== evplb (Envoplakin) in Danio rerio [A0A0R4ID71] ==

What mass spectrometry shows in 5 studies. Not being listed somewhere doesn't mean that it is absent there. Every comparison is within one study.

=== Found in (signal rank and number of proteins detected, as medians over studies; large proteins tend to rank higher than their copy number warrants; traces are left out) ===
larva; no. 220 of 6000 (1 study)
larval trunk; no. 420 of 5700 (1 study)
embryo; no. 640 of 4600 (2 studies, 590 to 700)
sperm; no. 660 of 4700 (1 study)